## Candida albicans Nucleolar protein 56 (SIK1)

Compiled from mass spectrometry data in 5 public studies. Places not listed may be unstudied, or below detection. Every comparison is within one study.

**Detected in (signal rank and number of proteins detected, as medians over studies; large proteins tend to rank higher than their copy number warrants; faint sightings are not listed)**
- cultured cells; #180 of 3600 (3 studies, 170 to 370)
- bone marrow-derived macrophages (Mus musculus with Candida albicans); #1800 of 9300 (1 study)

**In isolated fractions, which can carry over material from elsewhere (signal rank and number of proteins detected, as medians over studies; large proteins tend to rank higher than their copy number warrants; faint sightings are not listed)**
- cultured cells, mitochondria; #460 of 2000 (1 study)